**Pspc1 Paraspeckle component 1, Mus musculus (entries 1 to 188 of 376)**

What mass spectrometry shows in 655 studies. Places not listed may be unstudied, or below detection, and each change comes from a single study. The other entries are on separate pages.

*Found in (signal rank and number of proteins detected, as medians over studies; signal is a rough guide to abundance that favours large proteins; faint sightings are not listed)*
* round spermatids  no. 100 of 6100 (2 studies, 81 to 130)
* spermatocytes  no. 150 of 7000 (1 study)
* forebrain excitatory neurons  no. 210 of 4700 (1 study)
* inhibitory forebrain neurons  no. 270 of 3800 (1 study)
* dentate gyrus granule cell layer  no. 290 of 3700 (1 study)
* spermatogonia  no. 400 of 5900 (2 studies, 250 to 560)
* testis  no. 420 of 4800 (10 studies, middle half 280 to 520)
* neural retina  no. 570 of 6200 (2 studies, 560 to 580)
* mIMCD-3 cells  no. 520 of 5100 (2 studies, 450 to 600)
* hippocampal CA pyramidal cell layer  no. 460 of 3800 (1 study)
* cortical neurons (Mus musculus with West Nile virus)  no. 550 of 4800 (1 study)
* neocortex  no. 630 of 5100 (1 study)
* retinal progenitor cells  no. 610 of 4700 (1 study)
* cortical cultures  no. 460 of 2700 (2 studies, 180 to 760)
* rod photoreceptors  no. 300 of 1100 (1 study)
* neuroblastoma tumor  no. 830 of 8200 (2 studies, 760 to 890)
* Y1 cells  no. 540 of 3400 (1 study)
* embryonic cerebral cortex  no. 740 of 6200 (2 studies, 650 to 830)
* spleen B cells  no. 730 of 5900 (2 studies, 680 to 780)
* astrocytes  no. 800 of 6800 (2 studies, 530 to 1100)
* B cells  no. 760 of 6000 (3 studies, 750 to 2000)
* Renca cells  no. 300 of 920 (1 study)
* induced regulatory T cells  no. 610 of 3800 (1 study)
* head  no. 760 of 5800 (1 study)
* Neuro-2a cells  no. 860 of 6900 (3 studies, 790 to 1000)
* gastruloids  no. 730 of 5000 (1 study)
* hepatoma cells  no. 960 of 8600 (1 study)
* activated splenocytes  no. 750 of 5000 (1 study)
* cortical GFP-negative cells  no. 660 of 3900 (2 studies, 650 to 680)
* posterior presomitic mesoderm  no. 910 of 7400 (1 study)
* microglia  no. 840 of 6000 (9 studies, middle half 680 to 1100)
* activated B cells  no. 970 of 7800 (2 studies, 960 to 980)
* somites  no. 960 of 7500 (1 study)
* embryo  no. 840 of 5700 (1 study)
* cortical neurons  no. 790 of 4900 (9 studies, middle half 340 to 1000)
* anterior presomitic mesoderm  no. 980 of 7500 (1 study)
* cortical cultures (Mus musculus with Human alphaherpesvirus 1)  no. 720 of 4100 (1 study)
* spinal cord stem cell cultures  no. 800 of 4900 (1 study)
* dentate gyrus  no. 720 of 3800 (2 studies, 580 to 860)
* CD8+ T cells  no. 980 of 6500 (15 studies, middle half 830 to 1200)
* primary neurons  no. 1200 of 9200 (1 study)
* activated CD4+ T cells  no. 830 of 4600 (2 studies, 830 to 840)
* CD4+ T cells  no. 960 of 6100 (9 studies, middle half 630 to 1200)
* neural progenitor cells  no. 860 of 4600 (2 studies, 610 to 1100)
* retina  no. 790 of 3800 (14 studies, middle half 580 to 1000)
* cytotoxic T cells  no. 1000 of 6600 (5 studies, 880 to 1200)
* forebrain  no. 880 of 4700 (2 studies, 760 to 1000)
* cortical thymic epithelial cells  no. 700 of 2900 (1 study)
* lymph node T cells  no. 1100 of 7000 (1 study)
* marginal zone B cells  no. 910 of 4900 (1 study)
* bone marrow pro/pre-B cells  no. 840 of 4200 (1 study)
* splenic marginal zone B cells  no. 920 of 4900 (1 study)
* naive CD4+ T cells  no. 780 of 3500 (4 studies, 480 to 1100)
* MutuDC cells  no. 1100 of 6400 (1 study)
* preCFU-E bone marrow progenitors  no. 890 of 4400 (1 study)
* activated T cells  no. 640 of 2300 (1 study)
* ovary  no. 1100 of 6900 (2 studies, 900 to 1300)
* lung fibroblasts  no. 1100 of 7100 (1 study)
* hippocampal neurons  no. 1200 of 7300 (2 studies, 860 to 1500)
* prefrontal cortex  no. 1000 of 5600 (4 studies, 950 to 1900)
* muscle  no. 840 of 3500 (1 study)
* blood progenitor cells  no. 1300 of 8300 (1 study)
* E0771 cells  no. 1100 of 6000 (1 study)
* spleen T cells  no. 850 of 3300 (1 study)
* cone photoreceptors  no. 490 of 1100 (1 study)
* neural stem cells  no. 930 of 4000 (3 studies, 840 to 1400)
* frontal cortex  no. 1100 of 5400 (2 studies, 1000 to 1200)
* kidney medullary cells  no. 970 of 4200 (1 study)
* dorsal root ganglion  no. 1300 of 7900 (3 studies)
* natural killer cells  no. 1000 of 4600 (2 studies)
* Hoxb8 progenitor cells  no. 1000 of 4800 (1 study)
* preMegE bone marrow progenitors  no. 980 of 4200 (1 study)
* cortical projection neurons  no. 580 of 1400 (1 study)
* cerebellum  no. 920 of 3600 (11 studies, middle half 760 to 1100)
* cerebral cortex  no. 1000 of 4500 (15 studies, middle half 780 to 1300)
* thalamus  no. 1400 of 8800 (1 study)
* T cells  no. 1200 of 6100 (3 studies, 730 to 1300)
* embryonic stem cells  no. 1100 of 4900 (26 studies, middle half 880 to 1400)
* calvarial osteoblasts  no. 1100 of 4800 (1 study)
* C2C12 cells  no. 1200 of 6100 (2 studies, 1100 to 1400)
* cardiac outflow tract  no. 1300 of 6200 (1 study)
* blastocyst  no. 1100 of 4300 (4 studies, 520 to 1400)
* mixed forebrain culture  no. 930 of 3300 (1 study)
* pluripotent stem cells  no. 1300 of 7000 (1 study)
* hematopoietic progenitor cells  no. 1300 of 6600 (1 study)
* naive CD8+ T cells  no. 1100 of 4700 (2 studies, 960 to 1300)
* spleen  no. 1400 of 7000 (10 studies, middle half 1100 to 2200)
* T-cell blasts  no. 1100 of 4100 (1 study)
* Paneth cells  no. 1100 of 4600 (1 study)
* olfactory bulb  no. 1000 of 3600 (3 studies, 790 to 1000)
* brain  no. 1200 of 4700 (44 studies, middle half 970 to 1400)
* fibroblasts  no. 1400 of 6400 (2 studies, 1200 to 1500)
* LSK hematopoietic stem and progenitor cells  no. 670 of 1500 (1 study)
* bone marrow monocytes  no. 1100 of 4100 (1 study)
* suprachiasmatic nucleus  no. 670 of 1500 (1 study)
* bone marrow inflammatory monocytes  no. 1400 of 6700 (1 study)
* Th17 cells  no. 1200 of 4600 (2 studies, 860 to 1500)
* bone marrow-derived dendritic cells  no. 1000 of 3200 (1 study)
* MEF cells  no. 1300 of 5100 (1 study)
* lung tumor  no. 1200 of 5000 (2 studies, 1100 to 1400)
* Th2 cells  no. 1500 of 7200 (2 studies, 640 to 2400)
* γδT17 cells  no. 1400 of 6100 (1 study)
* C2C12 myotubes  no. 1300 of 5400 (2 studies)
* macrophages  no. 1300 of 5500 (2 studies, 1100 to 1500)
* cultured hippocampal neurons  no. 1200 of 4400 (1 study)
* cochlea  no. 640 of 1300 (1 study)
* peritoneal macrophages  no. 1500 of 6800 (1 study)
* brainstem  no. 1300 of 5000 (2 studies, 1000 to 1500)
* embryonic fibroblasts  no. 1300 of 4800 (26 studies, middle half 1100 to 1600)
* thymus  no. 1600 of 7900 (2 studies, 1300 to 1900)
* bEnd.3 cells  no. 1300 of 5300 (2 studies, 950 to 1700)
* CLU177 cells  no. 1200 of 4100 (1 study)
* striatum  no. 1300 of 4900 (10 studies, middle half 990 to 1500)
* skin fibroblasts  no. 1400 of 5400 (1 study)
* hippocampal slice culture  no. 780 of 1800 (1 study)
* brain endothelial cells  no. 1200 of 4300 (5 studies, 770 to 1500)
* NIH-3T3 cells  no. 1500 of 6200 (4 studies, 1300 to 3500)
* BV-2 cells  no. 1400 of 6000 (5 studies, 920 to 1500)
* pancreatic cancer organoids  no. 1300 of 5100 (1 study)
* lineage-negative bone marrow cells  no. 1200 of 4000 (1 study)
* Paneth cells (Mus musculus with Salmonella enterica)  no. 1300 of 4600 (1 study)
* renal proximal tubule cells  no. 860 of 2000 (1 study)
* spinal cord neural stem cells  no. 1400 of 5400 (1 study)
* Ba/F3 cells  no. 1300 of 4900 (3 studies, 1100 to 1700)
* Pfa1 cells  no. 1200 of 4100 (1 study)
* hippocampus  no. 1300 of 4200 (41 studies, middle half 1100 to 1500)
* embryo head  no. 1700 of 7400 (1 study)
* immortalized macrophages  no. 1400 of 4900 (1 study)
* hematopoietic stem cells  no. 770 of 1500 (3 studies, 730 to 1200)
* femur  no. 1600 of 6200 (1 study)
* alveolar type 2 cells  no. 1200 of 3700 (1 study)
* podocytes  no. 1500 of 5500 (2 studies, 1200 to 1700)
* forearm bone  no. 1600 of 6400 (1 study)
* intestinal epithelial cells  no. 1700 of 7300 (1 study)
* IMG microglial cells  no. 1800 of 7700 (2 studies, 1300 to 2200)
* AML cells  no. 1500 of 5600 (1 study)
* cortico-hippocampal neurons  no. 1200 of 3800 (1 study)
* LM3 cells  no. 1500 of 5800 (1 study)
* bone marrow neutrophils  no. 1300 of 4000 (3 studies, 860 to 2100)
* cultured microglia  no. 1700 of 7000 (1 study)
* small cell lung cancer cells  no. 1600 of 5700 (1 study)
* CGR8 cells  no. 1600 of 6000 (1 study)
* pre-B cells  no. 1100 of 3000 (2 studies, 750 to 1500)
* cancer-associated fibroblasts  no. 1600 of 5500 (1 study)
* nucleus accumbens  no. 920 of 1900 (3 studies, 650 to 1400)
* lung adenocarcinoma cells  no. 1600 of 5500 (1 study)
* blood myeloid cells  no. 1600 of 6000 (1 study)
* hypothalamus  no. 1300 of 3900 (7 studies, 860 to 1800)
* Hoxb8-derived neutrophils  no. 1300 of 3900 (1 study)
* peripheral nerve  no. 1200 of 2900 (1 study)
* motor cortex  no. 990 of 2100 (1 study)
* bone marrow  no. 1700 of 6200 (3 studies, 1500 to 2300)
* pancreatic islets  no. 1900 of 7200 (4 studies, 1100 to 2600)
* splenic red pulp macrophages  no. 1800 of 6400 (1 study)
* GT1-7 cells  no. 1400 of 3700 (1 study)
* mammary tumor cells  no. 1200 of 2800 (2 studies, 1100 to 1200)
* type II pneumocytes  no. 900 of 1600 (1 study)
* intestine  no. 2000 of 7600 (3 studies, 1300 to 2700)
* B16-F10 cells  no. 1900 of 7400 (1 study)
* pulmonary artery smooth muscle cells  no. 1100 of 2200 (1 study)
* peritoneal exudate cells  no. 1600 of 4700 (1 study)
* preosteoclasts  no. 1700 of 5600 (1 study)
* kidney glomerulus  no. 2100 of 8800 (1 study)
* cortex  no. 1300 of 3400 (2 studies, 1200 to 1400)
* corpus callosum  no. 1600 of 5100 (2 studies, 1500 to 1800)
* lung  no. 1800 of 6000 (16 studies, middle half 1300 to 2200)
* pancreatic epithelial cells  no. 1700 of 5400 (1 study)
* mast cells  no. 1900 of 6600 (1 study)
* osteoclasts  no. 1400 of 3400 (1 study)
* RAW264.7 cells (Mus musculus with Streptococcus suis)  no. 1200 of 2800 (1 study)
* RAW264.7 cells  no. 1700 of 4900 (5 studies, 530 to 1900)
* MH22a cells  no. 1900 of 6300 (1 study)
* ventral tegmental area  no. 1400 of 3200 (1 study)
* intestinal crypts  no. 1500 of 4100 (1 study)
* immortalized bone marrow-derived macrophages  no. 1600 of 4400 (5 studies, 1300 to 2200)
* primary myoblasts  no. 1700 of 5000 (2 studies, 1300 to 2200)
* peritoneal mast cells  no. 1700 of 4700 (1 study)
* circle of Willis  no. 1500 of 4000 (1 study)
* BMA3.1A7 cells  no. 1800 of 5500 (1 study)
* ML-1 cells  no. 2100 of 7000 (1 study)
* jejunum  no. 1800 of 5400 (3 studies, 1800 to 3100)
* diaphragm  no. 1900 of 6100 (1 study)
* intestinal organoids  no. 1700 of 4600 (3 studies, 1600 to 2000)
* spinal cord macrophages  no. 2300 of 8400 (1 study)
* paw skin  no. 2100 of 6900 (2 studies, 1800 to 2400)
* splenic CD4+ T cells  no. 1000 of 1700 (1 study)
* lung neutrophils  no. 1600 of 4000 (2 studies, 1100 to 2100)
* thoracic aorta  no. 2200 of 7900 (1 study)